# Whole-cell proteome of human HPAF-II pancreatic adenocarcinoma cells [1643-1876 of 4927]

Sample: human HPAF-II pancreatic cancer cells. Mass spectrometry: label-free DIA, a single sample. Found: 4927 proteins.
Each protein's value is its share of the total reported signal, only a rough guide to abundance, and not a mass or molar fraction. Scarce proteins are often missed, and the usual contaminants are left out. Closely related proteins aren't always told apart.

| symbol | description | abundance (ppm) |
| --- | --- | --- |
| DNAJC10 | DnaJ homolog subfamily C member 10 | 53 |
| PUM1 | Pumilio homolog 1 | 53 |
| NUP62 | Nuclear pore glycoprotein p62 | 53 |
| ATP1B3 | Sodium/potassium-transporting ATPase subunit beta-3 | 53 |
| PURB | Transcriptional regulator protein Pur-beta | 53 |
| UCHL5 | Ubiquitin carboxyl-terminal hydrolase isozyme L5 | 53 |
| NHP2 | H/ACA ribonucleoprotein complex subunit 2 | 53 |
| TSR1 | Pre-rRNA-processing protein TSR1 homolog | 53 |
| EMC3 | ER membrane protein complex subunit 3 | 52 |
| CAV1 | Caveolin-1 | 52 |
| SPINT2 | Kunitz-type protease inhibitor 2 | 52 |
| PPID | Peptidyl-prolyl cis-trans isomerase D | 52 |
| CDA | Cytidine deaminase | 52 |
| COPE | Coatomer subunit epsilon | 52 |
| ASMTL | Probable bifunctional dTTP/UTP pyrophosphatase/methyltransferase protein | 52 |
| TMT1B | Thiol S-methyltransferase TMT1B | 52 |
| MBNL1 | Muscleblind-like protein 1 | 52 |
| PHF5A | PHD finger-like domain-containing protein 5A | 52 |
| TRA2A | Transformer-2 protein homolog alpha | 52 |
| DNPEP | Aspartyl aminopeptidase | 52 |
| SEC62 | Translocation protein SEC62 | 51 |
| NCAPG | Condensin complex subunit 3 | 51 |
| LUC7L3 | Luc7-like protein 3 | 51 |
| CDCP1 | CUB domain-containing protein 1 | 51 |
| SUCLG2 | Succinate--CoA ligase [GDP-forming] subunit beta, mitochondrial | 51 |
| CRK | Adapter molecule crk | 51 |
| NIT1 | Deaminated glutathione amidase | 51 |
| PRPF4 | U4/U6 small nuclear ribonucleoprotein Prp4 | 51 |
| YARS2 | Tyrosine--tRNA ligase, mitochondrial | 51 |
| CDK11B | Cyclin-dependent kinase 11B | 51 |
| NAA25 | N-alpha-acetyltransferase 25, NatB auxiliary subunit | 51 |
| ERGIC1 | Endoplasmic reticulum-Golgi intermediate compartment protein 1 | 51 |
| MYO1D | Unconventional myosin-Id | 51 |
| KRR1 | KRR1 small subunit processome component homolog | 50 |
| HIBCH | 3-hydroxyisobutyryl-CoA hydrolase, mitochondrial | 50 |
| DCUN1D1 | DCN1-like protein 1 | 50 |
| ATP6V1B2 | V-type proton ATPase subunit B, brain isoform | 50 |
| GPAT3 | Glycerol-3-phosphate acyltransferase 3 | 50 |
| HEXA | Beta-hexosaminidase subunit alpha | 50 |
| SNX3 | Sorting nexin-3 | 50 |
| SIGMAR1 | Sigma non-opioid intracellular receptor 1 | 50 |
| PARD6B | Partitioning defective 6 homolog beta | 50 |
| MRPL12 | Large ribosomal subunit protein bL12m | 50 |
| CD44 | CD44 antigen | 50 |
| AKR1A1 | Aldo-keto reductase family 1 member A1 | 50 |
| YLPM1 | YLP motif-containing protein 1 | 50 |
| CCAR2 | Cell cycle and apoptosis regulator protein 2 | 50 |
| AP1M2 | AP-1 complex subunit mu-2 | 50 |
| MYO1B | Unconventional myosin-Ib | 50 |
| TBL3 | Transducin beta-like protein 3 | 50 |
| TMEM109 | Voltage-gated monoatomic cation channel TMEM109 | 50 |
| COPZ1 | Coatomer subunit zeta-1 | 49 |
| HMGA2 | High mobility group protein HMGI-C | 49 |
| UNC45A | Protein unc-45 homolog A | 49 |
| CNBP | CCHC-type zinc finger nucleic acid binding protein | 49 |
| AP1M1 | AP-1 complex subunit mu-1 | 49 |
| SRSF5 | Serine/arginine-rich splicing factor 5 | 49 |
| METAP2 | Methionine aminopeptidase 2 | 49 |
| WASHC4 | WASH complex subunit 4 | 49 |
| UTP20 | Small subunit processome component 20 homolog | 49 |
| FTSJ3 | pre-rRNA 2'-O-ribose RNA methyltransferase FTSJ3 | 49 |
| F11R | Junctional adhesion molecule A | 49 |
| CEBPZ | CCAAT/enhancer-binding protein zeta | 49 |
| GYG1 | Glycogenin-1 | 49 |
| PGRMC2 | Membrane-associated progesterone receptor component 2 | 49 |
| DNAJC5 | DnaJ homolog subfamily C member 5 | 49 |
| PRKCI | Protein kinase C iota type | 49 |
| LSS | Lanosterol synthase | 49 |
| PUS1 | Pseudouridylate synthase 1 homolog | 49 |
| RRM1 | Ribonucleoside-diphosphate reductase large subunit | 49 |
| SNX6 | Sorting nexin-6 | 48 |
| DERL1 | Derlin-1 | 48 |
| TRIP10 | Cdc42-interacting protein 4 | 48 |
| COASY | Bifunctional coenzyme A synthase | 48 |
| SRRM1 | Serine/arginine repetitive matrix protein 1 | 48 |
| VPS4B | Vacuolar protein sorting-associated protein 4B | 48 |
| SSR1 | Translocon-associated protein subunit alpha | 48 |
| VRK1 | Serine/threonine-protein kinase VRK1 | 48 |
| IDE | Insulin-degrading enzyme | 48 |
| NHERF2 | Na(+)/H(+) exchange regulatory cofactor NHE-RF2 | 48 |
| IMPA1 | Inositol monophosphatase 1 | 48 |
| UQCRB | Cytochrome b-c1 complex subunit 7 | 48 |
| REXO2 | Oligoribonuclease, mitochondrial | 48 |
| GFUS | GDP-L-fucose synthase | 48 |
| GMDS | GDP-mannose 4,6 dehydratase | 48 |
| CRKL | Crk-like protein | 48 |
| NT5DC1 | 5'-nucleotidase domain-containing protein 1 | 48 |
| DLG1 | Disks large homolog 1 | 48 |
| NOC4L | Nucleolar complex protein 4 homolog | 48 |
| LAMB3 | Laminin subunit beta-3 | 48 |
| HSDL2 | Hydroxysteroid dehydrogenase-like protein 2 | 48 |
| ABR | Active breakpoint cluster region-related protein | 48 |
| RAB25 | Ras-related protein Rab-25 | 48 |
| ERBIN | Erbin | 47 |
| RCN2 | Reticulocalbin-2 | 47 |
| LGMN | Legumain | 47 |
| DNMT1 | DNA (cytosine-5)-methyltransferase 1 | 47 |
| PTCD3 | Small ribosomal subunit protein mS39 | 47 |
| ACAD9 | Complex I assembly factor ACAD9, mitochondrial | 47 |
| PPT1 | Palmitoyl-protein thioesterase 1 | 47 |
| OSBPL8 | Oxysterol-binding protein-related protein 8 | 47 |
| IL18 | Interleukin-18 | 47 |
| SH3GLB1 | Endophilin-B1 | 47 |
| CPPED1 | Serine/threonine-protein phosphatase CPPED1 | 47 |
| NUMB | Protein numb homolog | 47 |
| MACROD1 | ADP-ribose glycohydrolase MACROD1 | 47 |
| PYCR2 | Pyrroline-5-carboxylate reductase 2 | 47 |
| CEP170 | Centrosomal protein of 170 kDa | 47 |
| AGL | Glycogen debranching enzyme | 47 |
| PPP6C | Serine/threonine-protein phosphatase 6 catalytic subunit | 46 |
| ADD1 | Alpha-adducin | 46 |
| CA2 | Carbonic anhydrase 2 | 46 |
| NKRF | NF-kappa-B-repressing factor | 46 |
| OAS3 | 2'-5'-oligoadenylate synthase 3 | 46 |
| MRPS9 | Small ribosomal subunit protein uS9m | 46 |
| DDX41 | Probable ATP-dependent RNA helicase DDX41 | 46 |
| CORO1A | Coronin-1A | 46 |
| AK1 | Adenylate kinase isoenzyme 1 | 46 |
| SPCS3 | Signal peptidase complex subunit 3 | 46 |
| G3BP2 | Ras GTPase-activating protein-binding protein 2 | 46 |
| TMEM214 | Transmembrane protein 214 | 46 |
| SPINT1 | Kunitz-type protease inhibitor 1 | 46 |
| IST1 | IST1 homolog | 46 |
| OGA | Protein O-GlcNAcase | 46 |
| SCD | Stearoyl-CoA desaturase | 46 |
| RTRAF | RNA transcription, translation and transport factor protein | 46 |
| OSBPL9 | Oxysterol-binding protein-related protein 9 | 46 |
| PIP4K2C | Phosphatidylinositol 5-phosphate 4-kinase type-2 gamma | 46 |
| HCCS | Holocytochrome c-type synthase | 46 |
| PPP4C | Serine/threonine-protein phosphatase 4 catalytic subunit | 46 |
| CAMK2D | Calcium/calmodulin-dependent protein kinase type II subunit delta | 46 |
| GET3 | ATPase GET3 | 46 |
| STXBP2 | Syntaxin-binding protein 2 | 45 |
| AGO2 | Protein argonaute-2 | 45 |
| GNL1 | Guanine nucleotide-binding protein-like 1 | 45 |
| SPRYD4 | SPRY domain-containing protein 4 | 45 |
| BCAP29 | B-cell receptor-associated protein 29 | 45 |
| IGBP1 | Immunoglobulin-binding protein 1 | 45 |
| CLPP | ATP-dependent Clp protease proteolytic subunit, mitochondrial | 45 |
| ITGB6 | Integrin beta-6 | 45 |
| WDR77 | Methylosome protein WDR77 | 45 |
| SEPTIN8 | Septin-8 | 45 |
| HERC4 | Probable E3 ubiquitin-protein ligase HERC4 | 45 |
| PPP1R2 | Protein phosphatase inhibitor 2 | 45 |
| SEPTIN10 | Septin-10 | 45 |
| TACO1 | Translational activator of cytochrome c oxidase 1 | 45 |
| NMI | N-myc-interactor | 45 |
| ARHGAP4 | Rho GTPase-activating protein 4 | 45 |
| FKBP9 | Peptidyl-prolyl cis-trans isomerase FKBP9 | 45 |
| PRKRA | Interferon-inducible double-stranded RNA-dependent protein kinase activator A | 45 |
| PMPCA | Mitochondrial-processing peptidase subunit alpha | 45 |
| KDM1A | Lysine-specific histone demethylase 1A | 45 |
| PWP2 | Periodic tryptophan protein 2 homolog | 45 |
| TBCB | Tubulin-folding cofactor B | 45 |
| LZIC | Protein LZIC | 44 |
| ADNP | Activity-dependent neuroprotector homeobox protein | 44 |
| TANGO6 | Transport and Golgi organization protein 6 homolog | 44 |
| CHMP2B | Charged multivesicular body protein 2b | 44 |
| ENAH | Protein enabled homolog | 44 |
| THUMPD1 | THUMP domain-containing protein 1 | 44 |
| CPSF3 | Cleavage and polyadenylation specificity factor subunit 3 | 44 |
| NOL11 | Nucleolar protein 11 | 44 |
| GTF2F2 | General transcription factor IIF subunit 2 | 44 |
| EPS8L3 | Epidermal growth factor receptor kinase substrate 8-like protein 3 | 44 |
| CD9 | CD9 antigen | 44 |
| AFG3L2 | Mitochondrial inner membrane m-AAA protease component AFG3L2 | 44 |
| AHCTF1 | Protein ELYS | 44 |
| DDX60 | Probable ATP-dependent RNA helicase DDX60 | 44 |
| ZW10 | Centromere/kinetochore protein zw10 homolog | 43 |
| PPWD1 | Peptidylprolyl isomerase domain and WD repeat-containing protein 1 | 43 |
| ARL6IP1 | ADP-ribosylation factor-like protein 6-interacting protein 1 | 43 |
| JAM3 | Junctional adhesion molecule C | 43 |
| GRN | Progranulin | 43 |
| DYNLL1 | Dynein light chain 1, cytoplasmic | 43 |
| CLIC4 | Chloride intracellular channel protein 4 | 43 |
| ACBD3 | Golgi resident protein GCP60 | 43 |
| SKIC8 | Superkiller complex protein 8 | 43 |
| CPSF1 | Cleavage and polyadenylation specificity factor subunit 1 | 43 |
| COPG2 | Coatomer subunit gamma-2 | 43 |
| RAB3GAP2 | Rab3 GTPase-activating protein non-catalytic subunit | 43 |
| ABCF3 | ATP-binding cassette sub-family F member 3 | 43 |
| USP39 | Ubiquitin carboxyl-terminal hydrolase 39 | 43 |
| SNRPF | Small nuclear ribonucleoprotein F | 43 |
| TRMT6 | tRNA (adenine(58)-N(1))-methyltransferase non-catalytic subunit TRM6 | 43 |
| ECPAS | Proteasome adapter and scaffold protein ECM29 | 43 |
| TRNT1 | CCA tRNA nucleotidyltransferase 1, mitochondrial | 43 |
| MCCC2 | Methylcrotonoyl-CoA carboxylase beta chain, mitochondrial | 43 |
| ATRX | Transcriptional regulator ATRX | 43 |
| NOP14 | Nucleolar protein 14 | 43 |
| NUP54 | Nucleoporin p54 | 43 |
| OGFR | Opioid growth factor receptor | 43 |
| SLC38A1 | Sodium-coupled neutral amino acid symporter 1 | 43 |
| RPS15 | Small ribosomal subunit protein uS19 | 42 |
| HSPA14 | Heat shock 70 kDa protein 14 | 42 |
| DDAH2 | Putative hydrolase DDAH2 | 42 |
| ERGIC3 | Endoplasmic reticulum-Golgi intermediate compartment protein 3 | 42 |
| GMFB | Glia maturation factor beta | 42 |
| MCU | Calcium uniporter protein, mitochondrial | 42 |
| ILK | Scaffold protein ILK | 42 |
| HMBS | Porphobilinogen deaminase | 42 |
| ALCAM | CD166 antigen | 42 |
| CASP8 | Caspase-8 | 42 |
| UBE2D3 | Ubiquitin-conjugating enzyme E2 D3 | 42 |
| ESRP1 | Epithelial splicing regulatory protein 1 | 42 |
| THEM6 | Protein THEM6 | 42 |
| NIFK | MKI67 FHA domain-interacting nucleolar phosphoprotein | 42 |
| CDK5RAP3 | CDK5 regulatory subunit-associated protein 3 | 42 |
| ARHGAP12 | Rho GTPase-activating protein 12 | 42 |
| FHL2 | Four and a half LIM domains protein 2 | 42 |
| GRB7 | Growth factor receptor-bound protein 7 | 42 |
| DPP9 | Dipeptidyl peptidase 9 | 42 |
| SEL1L | Protein sel-1 homolog 1 | 42 |
| ALOX5 | Polyunsaturated fatty acid 5-lipoxygenase | 42 |
| SIN3A | Paired amphipathic helix protein Sin3a | 42 |
| BAX | Apoptosis regulator BAX | 41 |
| STX4 | Syntaxin-4 | 41 |
| GEMIN4 | Gem-associated protein 4 | 41 |
| BAIAP2 | BAR/IMD domain-containing adapter protein 2 | 41 |
| CSNK1A1 | Casein kinase I isoform alpha | 41 |
| SWAP70 | Switch-associated protein 70 | 41 |
| RBM27 | RNA-binding protein 27 | 41 |
| FNTA | Protein farnesyltransferase/geranylgeranyltransferase type-1 subunit alpha | 41 |
| EDF1 | Endothelial differentiation-related factor 1 | 41 |
| NCBP2 | Nuclear cap-binding protein subunit 2 | 41 |
| ALG5 | Dolichyl-phosphate beta-glucosyltransferase | 41 |
| NUP214 | Nuclear pore complex protein Nup214 | 41 |
| AFDN | Afadin | 41 |
| MYCBP | c-Myc-binding protein | 41 |
| UBE2Z | Ubiquitin-conjugating enzyme E2 Z | 41 |
| PSMB9 | Proteasome subunit beta type-9 | 41 |
| ECE1 | Endothelin-converting enzyme 1 | 41 |
| AKR7A2 | Aflatoxin B1 aldehyde reductase member 2 | 41 |
| THOC1 | THO complex subunit 1 | 40 |
| TIMM50 | Mitochondrial import inner membrane translocase subunit TIM50 | 40 |